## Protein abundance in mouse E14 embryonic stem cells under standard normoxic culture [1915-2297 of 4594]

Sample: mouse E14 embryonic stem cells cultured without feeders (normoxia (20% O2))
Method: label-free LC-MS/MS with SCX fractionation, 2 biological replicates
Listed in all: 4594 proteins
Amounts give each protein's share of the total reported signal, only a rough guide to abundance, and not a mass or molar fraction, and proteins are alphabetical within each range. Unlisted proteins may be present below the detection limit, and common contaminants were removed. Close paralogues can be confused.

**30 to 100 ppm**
Acyl-coenzyme A thioesterase 1 (Acot1)
Long-chain-fatty-acid--CoA ligase 4 (Acsl4)
Ankyrin repeat and LEM domain-containing protein 2 (Ankle2)
AP-3 complex subunit mu-1 (Ap3m1)
Methylthioribulose-1-phosphate dehydratase (Apip)
ADP-ribosylation factor GTPase-activating protein 1 (Arfgap1)
Damage-control phosphatase ARMT1 (Armt1)
Actin-related protein 2/3 complex subunit 4 (Arpc4)
ATP synthase peripheral stalk subunit b, mitochondrial (Atp5pb)
V-type proton ATPase subunit D (Atp6v1d)
Bromodomain adjacent to zinc finger domain protein 2A (Baz2a)
Baculoviral IAP repeat-containing protein 5 (Birc5)
Cell cycle and apoptosis regulator protein 2 (Ccar2)
Cell division cycle protein 20 homolog (Cdc20)
Centrosomal protein of 55 kDa (Cep55)
Cofilin-2 (Cfl2)
Serine/threonine-protein kinase Chk1 (Chek1)
Mitochondrial disaggregase (Clpb)
CCR4-NOT transcription complex subunit 9 (Cnot9)
Cytochrome c oxidase assembly factor 3 homolog, mitochondrial (Coa3)
Procollagen galactosyltransferase 1 (Colgalt1)
Cleavage stimulation factor subunit 1 (Cstf1)
Cytochrome c, somatic (Cycs)
Death domain-associated protein 6 (Daxx)
Lipoamide acyltransferase component of branched-chain alpha-keto acid dehydrogenase complex, mitochondrial (Dbt)
DDB1- and CUL4-associated factor 8 (Dcaf8)
Putative hydrolase DDAH2 (Ddah2)
Disks large homolog 1 (Dlg1)
Developmental pluripotency-associated protein 2 (Dppa2)
Developmental pluripotency-associated protein 4 (Dppa4)
Dynein light chain 2, cytoplasmic (Dynll2)
Elongation factor-like GTPase 1 (Efl1)
Translation initiation factor eIF2B subunit alpha (Eif2b1)
Eukaryotic translation initiation factor 4E-binding protein 2 (Eif4ebp2)
GTPase Era, mitochondrial (Eral1)
Separin (Espl1)
Protein FAM193A (Fam193a)
Protein FAM50A (Fam50a)
UAP56-interacting factor (Fyttd1)
Golgi reassembly-stacking protein 2 (Gorasp2)
GPN-loop GTPase 1 (Gpn1)
HBS1-like protein (Hbs1l)
Hepatoma-derived growth factor-related protein 2 (Hdgfl2)
3-hydroxyisobutyrate dehydrogenase, mitochondrial (Hibadh)
L-fucose dehydrogenase (Hsd17b14)
Inosine-5'-monophosphate dehydrogenase 1 (Impdh1)
Kinesin-like protein (Kif13b)
Kinesin-like protein KIFC1 (Kifc1)
Kelch domain-containing protein 4 (Klhdc4)
Endoribonuclease LACTB2 (Lactb2)
Laminin subunit beta-1 (Lamb1)
LIM domain and actin-binding protein 1 (Lima1)
Amine oxidase [flavin-containing] A (Maoa)
Dual specificity mitogen-activated protein kinase kinase 2 (Map2k2)
Dual specificity mitogen-activated protein kinase kinase 4 (Map2k4)
Methylthioribose-1-phosphate isomerase (Mri1)
Large ribosomal subunit protein uL1m (Mrpl1)
Large ribosomal subunit protein mL40 (Mrpl40)
Large ribosomal subunit protein mL49 (Mrpl49)
Small ribosomal subunit protein uS15m (Mrps15)
Small ribosomal subunit protein mS31 (Mrps31)
Microtubule cross-linking factor 1 (Mtcl1)
Cytochrome c oxidase subunit 2 (Mtco2)
Metal-response element-binding transcription factor 2 (Mtf2)
Diphosphomevalonate decarboxylase (Mvd)
N-myc proto-oncogene protein (Mycn)
N-alpha-acetyltransferase 40 (Naa40)
H/ACA ribonucleoprotein complex non-core subunit NAF1 (Naf1)
Gamma-soluble NSF attachment protein (Napg)
Nuclear receptor coactivator 5 (Ncoa5)
Nucleoporin NDC1 (Ndc1)
NADH dehydrogenase [ubiquinone] 1 alpha subcomplex subunit 10, mitochondrial (Ndufa10)
Nucleolar protein 8 (Nol8)
NEDD8 ultimate buster 1 (Nub1)
Cytosolic Fe-S cluster assembly factor NUBP1 (Nubp1)
ADP-ribose pyrophosphatase, mitochondrial (Nudt9)
Origin recognition complex subunit 4 (Orc4)
Lymphokine-activated killer T-cell-originated protein kinase (Pbk)
Protein polybromo-1 (Pbrm1)
Programmed cell death protein 10 (Pdcd10)
[Pyruvate dehydrogenase (acetyl-transferring)] kinase isozyme 1, mitochondrial (Pdk1)
Phosphorylated adapter RNA export protein (Phax)
Histone lysine demethylase PHF8 (Phf8)
Pleckstrin homology domain-containing family A member 2 (Plekha2)
DNA polymerase delta subunit 2 (Pold2)
DNA-directed RNA polymerase II subunit RPB4 (Polr2d)
Polymerase (RNA) II (DNA directed) polypeptide M (Polr2m)
NADPH--cytochrome P450 reductase (Por)
Protein phosphatase 1A (Ppm1a)
Serine/threonine-protein phosphatase 1 regulatory subunit 10 (Ppp1r10)
Serine/threonine-protein phosphatase 4 regulatory subunit 1 (Ppp4r1)
Pumilio homolog 1 (Pum1)
Guanine nucleotide exchange factor MSS4 (Rabif)
Ribosomal oxygenase 2 (Riox2)
Ring finger protein 113A2 (Rnf113a2)
Ribonuclease P protein subunit p30 (Rpp30)
Active regulator of SIRT1 (Rps19bp1)
Scaffold attachment factor B2 (Safb2)
Spindlin-1 (Spin1)
Serine palmitoyltransferase 1 (Sptlc1)
Serine/threonine-protein kinase 4 (Stk4)
Spermatid perinuclear RNA-binding protein (Strbp)
Syntaxin-12 (Stx12)
Transcription elongation factor SPT4-B (Supt4h1b/Supt4h1a)
TAF15 RNA polymerase II, TATA box binding protein (TBP)-associated factor (Taf15)
Transgelin (Tagln)
Tubulin-specific chaperone E (Tbce)
Tuftelin-interacting protein 11 (Tfip11)
Trimethylguanosine synthase (Tgs1)
THO complex subunit 2 (Thoc2)
tRNA (guanine(6)-N(2))-methyltransferase THUMP3 (Thumpd3)
Mitochondrial import inner membrane translocase subunit TIM50 (Timm50)
Transmembrane protein 214 (Tmem214)
182 kDa tankyrase-1-binding protein (Tnks1bp1)
Translin (Tsn)
Ubiquitin-like modifier-activating enzyme 5 (Uba5)
Ubiquitin-conjugating enzyme E2 variant 1 (Ube2v1)
Ubiquitin-like protein 7 (Ubl7)
Ubiquitin-like domain-containing CTD phosphatase 1 (Ublcp1)
Ubiquitin carboxyl-terminal hydrolase 28 (Usp28)
Probable U3 small nucleolar RNA-associated protein 11 (Utp11)
U3 small nucleolar RNA-associated protein 4 homolog (Utp4)
Protein VAC14 homolog (Vac14)
Deubiquitinating protein VCPIP1 (Vcpip1)
Vacuolar ATPase assembly protein VMA22 (Vma22)
Actin nucleation-promoting factor WASL (Wasl)
WW domain-binding protein 2 (Wbp2)
WD repeat-containing protein 7 (Wdr7)
Protein archease (Zbtb8os)
Zinc finger MYM-type protein 4 (Zmym4)
Zinc finger protein 512 (Znf512)
Centromere/kinetochore protein zw10 homolog (Zw10)
Outer kinetochore KNL1 complex subunit ZWINT (Zwint)

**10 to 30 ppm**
ATP-binding cassette sub-family F member 3 (Abcf3)
Acetyl-CoA acetyltransferase, mitochondrial (Acat1)
Acyl-coenzyme A thioesterase 13 (Acot13)
Alpha-centractin (Actr1a)
Delta-1-pyrroline-5-carboxylate dehydrogenase, mitochondrial (Aldh4a1)
Anaphase-promoting complex subunit 7 (Anapc7)
AP-3 complex subunit delta-1 (Ap3d1)
DNA dC->dU-editing enzyme APOBEC-3 (Apobec3)
ADP-ribosylation factor 4 (Arf4)
Arfaptin-1 (Arfip1)
Rho guanine nucleotide exchange factor 7 (Arhgef7)
AT-rich interactive domain-containing protein 5B (Arid5b)
E3 ubiquitin-protein ligase ARIH1 (Arih1)
ARL14 effector protein (Arl14ep)
ADP-ribosylation factor-like protein 6 (Arl6)
cAMP-regulated phosphoprotein 19 (Arpp19)
Tether containing UBX domain for GLUT4 (Aspscr1)
Arginyl-tRNA--protein transferase 1 (Ate1)
Atlastin-2 (Atl2)
Atlastin-3 (Atl3)
BAG family molecular chaperone regulator 1 (Bag1)
2-oxoisovalerate dehydrogenase subunit alpha, mitochondrial (Bckdha)
D-beta-hydroxybutyrate dehydrogenase, mitochondrial (Bdh1)
18S rRNA (guanine-N(7))-methyltransferase (Bud23)
Macrophage-capping protein (Capg)
Calcium-regulated heat stable protein 1 (Carhsp1)
Coiled-coil and C2 domain-containing protein 1B (Cc2d1b)
PAT complex subunit CCDC47 (Ccdc47)
Coiled-coil domain-containing protein 6 (Ccdc6)
Cell division cycle protein 16 homolog (Cdc16)
Anaphase-promoting complex subunit CDC26 (Cdc26)
Cyclin-dependent kinase 4 (Cdk4)
Chromodomain-helicase-DNA-binding protein 7 (Chd7)
Charged multivesicular body protein 2a (Chmp2a)
CCR4-NOT transcription complex subunit 10 (Cnot10)
CCR4-NOT transcription complex subunit 11 (Cnot11)
CCR4-NOT transcription complex subunit 8 (Cnot8)
Protein canopy homolog 2 (Cnpy2)
Collagen alpha-1(XVIII) chain (Col18a1)
Coronin-1B (Coro1b)
Cytochrome c oxidase subunit 7A2-like, mitochondrial (Cox7a2l)
Copine-1 (Cpne1)
Cleavage and polyadenylation specificity factor subunit 4 (Cpsf4)
Deoxycytidine kinase (Dck)
mRNA-decapping enzyme 1A (Dcp1a)
Probable ATP-dependent RNA helicase DDX41 (Ddx41)
Microprocessor complex subunit DGCR8 (Dgcr8)
Dihydroorotate dehydrogenase (quinone), mitochondrial (Dhodh)
Dehydrogenase/reductase SDR family member 7B (Dhrs7b)
2-oxoadipate dehydrogenase complex component E1 (Dhtkd1)
ATP-dependent RNA helicase DHX29 (Dhx29)
Disks large-associated protein 4 (Dlgap4)
Aspartyl aminopeptidase (Dnpep)
Dystonin (Dst)
Enoyl-CoA hydratase domain-containing protein 2, mitochondrial (Echdc2)
Enoyl-CoA delta isomerase 1, mitochondrial (Eci1)
Protein ECT2 (Ect2)
Elongator complex protein 2 (Elp2)
Elongator complex protein 3 (Elp3)
Exosome complex component CSL4 (Exosc1)
Exosome complex component RRP41 (Exosc4)
Protein FAM114A2 (Fam114a2)
Constitutive coactivator of PPAR-gamma-like protein 1 (FAM120A)
Protein flightless-1 homolog (Flii)
Filamin-C (Flnc)
Forkhead box protein P4 (Foxp4)
40S small subunit processome assembly factor 1 (Fsaf1)
Frataxin, mitochondrial (Fxn)
Gamma-aminobutyric acid receptor-associated protein-like 2 (Gabarapl2)
GTPase-activating protein and VPS9 domain-containing protein 1 (Gapvd1)
Glutamate--cysteine ligase catalytic subunit (Gclc)
Glucose-induced degradation protein 8 homolog (Gid8)
Golgi-associated plant pathogenesis-related protein 1 (Glipr2)
Geminin (Gmnn)
Guanine nucleotide-binding protein G(I)/G(S)/G(O) subunit gamma-5 (Gng5)
Golgin B1 (Golgb1)
Golgi phosphoprotein 3 (Golph3)
GrpE protein homolog 2, mitochondrial (Grpel2)
E3 ubiquitin-protein ligase HECTD1 (Hectd1)
Heat shock factor-binding protein 1 (Hsbp1)
17S U2 SnRNP complex component HTATSF1 (Htatsf1)
Isoleucine--tRNA ligase, mitochondrial (Iars2)
Intercellular adhesion molecule 1 (Icam1)
Insulin-like growth factor 2 mRNA-binding protein 2 (Igf2bp2)
Integrator complex subunit 6 (Ints6)
Integrator complex subunit 7 (Ints7)
Integrator complex subunit 8 (Ints8)
Importin-11 (Ipo11)
Interferon regulatory factor 2-binding protein 1 (Irf2bp1)
Isochorismatase domain-containing protein 1 (Isoc1)
Inositol-tetrakisphosphate 1-kinase (Itpk1)
Influenza virus NS1A-binding protein homolog (Ivns1abp)
Lysine-specific demethylase 4C (Kdm4c)
Alpha-ketoglutarate dehydrogenase component 4 (Kgd4)
Ragulator complex protein LAMTOR5 (Lamtor5)
La-related protein 4B (Larp4b)
Protein lin-7 homolog C (Lin7c)
Alpha-2-macroglobulin receptor-associated protein (Lrpap1)
U6 snRNA-associated Sm-like protein LSm1 (Lsm1)
U6 snRNA-associated Sm-like protein LSm6 (Lsm6)
U6 snRNA-associated Sm-like protein LSm7 (Lsm7)
Putative RNA-binding protein Luc7-like 2 (Luc7l2)
Mitotic spindle assembly checkpoint protein MAD1 (Mad1l1)
Microtubule-associated protein 1S (Map1s)
Mitogen-activated protein kinase kinase kinase kinase 5 (Map4k5)
Microtubule-associated protein RP/EB family member 2 (Mapre2)
Cell surface glycoprotein MUC18 (Mcam)
Methylcrotonoyl-CoA carboxylase beta chain, mitochondrial (Mccc2)
Mediator of RNA polymerase II transcription subunit 17 (Med17)
Maternal embryonic leucine zipper kinase (Melk)
LRP chaperone MESD (Mesd)
Malectin (Mlec)
ATPase MORC2A (Morc2a)
55 kDa erythrocyte membrane protein (Mpp1)
Large ribosomal subunit protein uL14m (Mrpl14)
Large ribosomal subunit protein uL3m (Mrpl3)
Large ribosomal subunit protein mL39 (Mrpl39)
Large ribosomal subunit protein mL45 (Mrpl45)
Large ribosomal subunit protein mL46 (Mrpl46)
Large ribosomal subunit protein uL29m (Mrpl47)
Small ribosomal subunit protein uS10m (Mrps10)
Small ribosomal subunit protein mS27 (Mrps27)
Metaxin-2 (Mtx2)
Myeloid-derived growth factor (Mydgf)
Unconventional myosin-Ic (Myo1c)
N-alpha-acetyltransferase 16, NatA auxiliary subunit (Naa16)
Kinetochore protein NDC80 homolog (Ndc80)
NADH dehydrogenase [ubiquinone] 1 alpha subcomplex assembly factor 2 (Ndufaf2)
NADH dehydrogenase [ubiquinone] 1 beta subcomplex subunit 5, mitochondrial (Ndufb5)
NADH dehydrogenase [ubiquinone] 1 subunit C2 (Ndufc2)
NADH dehydrogenase [ubiquinone] iron-sulfur protein 6, mitochondrial (Ndufs6)
Ubiquitin-like protein NEDD8 (Nedd8)
Negative elongation factor A (Nelfa)
Polynucleotide 5'-hydroxyl-kinase NOL9 (Nol9)
Nuclear pore complex protein Nup160 (Nup160)
ADP-ribose glycohydrolase OARD1 (Oard1)
OCIA domain-containing protein 1 (Ociad1)
Origin recognition complex subunit 2 (Orc2)
Succinyl-CoA:3-ketoacid coenzyme A transferase 1, mitochondrial (Oxct1)
Platelet-activating factor acetylhydrolase IB subunit alpha1 (Pafah1b3)
Protein PALS2 (Pals2)
Choline-phosphate cytidylyltransferase B (Pcyt1b)
Programmed cell death protein 4 (Pdcd4)
Peroxisomal biogenesis factor 19 (Pex19)
PHD finger protein 3 (Phf3)
Phosphatidylinositol 4-kinase alpha (Pi4ka)
Peptidyl-prolyl cis-trans isomerase NIMA-interacting 4 (Pin4)
Phosphatidylserine decarboxylase proenzyme, mitochondrial (Pisd)
Pleckstrin homology domain-containing family F member 2 (Plekhf2)
Polymerase delta-interacting protein 2 (Poldip2)
DNA polymerase epsilon catalytic subunit A (Pole)
DNA-directed RNA polymerase I subunit RPA12 (Polr1h)
DNA-directed RNA polymerase II subunit RPB9 (Polr2i)
Peptidyl-prolyl cis-trans isomerase F, mitochondrial (Ppif)
Peptidyl-prolyl cis-trans isomerase-like 4 (Ppil4)
Protein regulator of cytokinesis 1 (Prc1)
Papillary Renal Cell carcinoma (Translocation-associated) (Prcc)
5'-AMP-activated protein kinase subunit beta-1 (Prkab1)
cAMP-dependent protein kinase type I-alpha regulatory subunit (Prkar1a)
Pre-mRNA-splicing factor 38A (Prpf38a)
Proteasome activator complex subunit 4 (Psme4)
Focal adhesion kinase 1 (Ptk2)
Transcriptional activator protein Pur-alpha (Pura)
Ras-related protein Rab-10 (Rab10)
Ras-related protein Rab-23 (Rab23)
UV excision repair protein RAD23 homolog A (Rad23a)
Ankycorbin (Rai14)
Ras-related protein Ral-A (Rala)
Retinoblastoma-binding protein 5 (Rbbp5)
RNA-binding protein 42 (Rbm42)
E3 ubiquitin-protein ligase RBX1 (Rbx1)
Oligoribonuclease, mitochondrial (Rexo2)
Replication factor C subunit 5 (Rfc5)
Mitochondrial Rho GTPase 1 (Rhot1)
Serine/threonine-protein kinase RIO1 (Riok1)
Serine/threonine-protein kinase RIO2 (Riok2)
Serine/threonine-protein kinase RIO3 (Riok3)
E3 ubiquitin-protein ligase BRE1A (Rnf20)
E3 ubiquitin-protein ligase BRE1B (Rnf40)
RNA-binding protein Ro60 (RO60)
Pseudouridylate synthase RPUSD2 (Rpusd2)
Ribosomal RNA processing protein 1 homolog A (Rrp1)
Ras suppressor protein 1 (Rsu1)
RNA polymerase-associated protein RTF1 homolog (Rtf1)
Sal-like protein 1 (Sall1)
N-terminal kinase-like protein (Scyl1)
Selenide, water dikinase 2 (Sephs2)
Actin-histidine N-methyltransferase (Setd3)
Probable helicase senataxin (Setx)
Sphingosine-1-phosphate lyase 1 (Sgpl1)
SH3 domain-binding glutamic acid-rich-like protein 3 (Sh3bgrl3)
Endophilin-A1 (Sh3gl2)
SIN3-HDAC complex-associated factor (Sinhcaf)
Superkiller complex protein 3 (Skic3)
Long-chain fatty acid transport protein 2 (Slc27a2)
Solute carrier family 4 (anion exchanger), member 1, adaptor protein (Slc4a1ap)
Pre-mRNA-splicing factor SLU7 (Slu7)
Spermatogenesis-associated serine-rich protein 2 (Spats2)
Signal peptidase complex subunit 1 (Spcs1)
Steroid receptor RNA activator 1 (Sra1)
S1 RNA-binding domain-containing protein 1 (Srbd1)
Signal recognition particle 19 kDa protein (Srp19)
Protein SSXT (Ss18)
Signal transducing adapter molecule 1 (Stam)
Signal transducing adapter molecule 2 (Stam2)
Striatin-4 (Strn4)
ATP-dependent RNA helicase SUPV3L1, mitochondrial (Supv3l1)
Switch-associated protein 70 (Swap70)
Pre-mRNA-splicing factor SYF2 (Syf2)
Transcription initiation factor TFIID subunit 10 (Taf10)
Tubulin-specific chaperone C (Tbcc)
THO complex subunit 6 homolog (Thoc6)
Thymocyte nuclear protein 1 (Thyn1)
Mitochondrial import inner membrane translocase subunit Tim8 B (Timm8b)
Talin-2 (Tln2)
Transmembrane emp24 domain-containing protein 10 (Tmed10)
Transmembrane emp24 domain-containing protein 9 (Tmed9)
DNA topoisomerase 2-binding protein 1 (Topbp1)
Tropomyosin beta chain (Tpm2)
Transformer-2 protein homolog alpha (Tra2a)
Trafficking protein particle complex subunit 2 (Trappc2)
tRNA (guanine(26)-N(2))-dimethyltransferase (Trmt1)
tRNA methyltransferase 10 homolog A (Trmt10a)
Transformation/transcription domain-associated protein (Trrap)
Transcription termination factor 2 (Ttf2)
Speckle targeted PIP5K1A-regulated poly(A) polymerase (Tut1)
Thioredoxin-like protein 4A (Txnl4a)
Ubiquitin-conjugating enzyme E2 G1 (Ube2g1)
Ubiquitin-conjugating enzyme E2 R2 (Ube2r2)
Ubiquitin-like protein 4A (Ubl4a)
Ubiquilin-4 (Ubqln4)
Regulator of nonsense transcripts 2 (Upf2)
Ubiquitin carboxyl-terminal hydrolase 47 (Usp47)
Ubiquitin carboxyl-terminal hydrolase 8 (Usp8)
rRNA-processing protein UTP23 homolog (Utp23)
Vacuolar protein sorting-associated protein 26A (Vps26a)
WD repeat and HMG-box DNA-binding protein 1 (Wdhd1)
tRNA (guanine-N(7)-)-methyltransferase non-catalytic subunit WDR4 (Wdr4)
WD repeat-containing protein 70 (Wdr70)
Protein Wiz (Wiz)
Serine/threonine-protein kinase WNK1 (Wnk1)
5'-3' exoribonuclease 1 (Xrn1)
Tyrosine-protein kinase Yes (Yes1)
YLP motif-containing protein 1 (Ylpm1)
Zinc finger CCCH domain-containing protein 18 (Zc3h18)
Zinc finger protein 106 (Znf106)
Zinc finger protein 280C (Znf280c)
Zinc finger protein 428 (Znf428)
Zinc finger protein 532 (Znf532)
E3 ubiquitin-protein ligase ZNF598 (Znf598)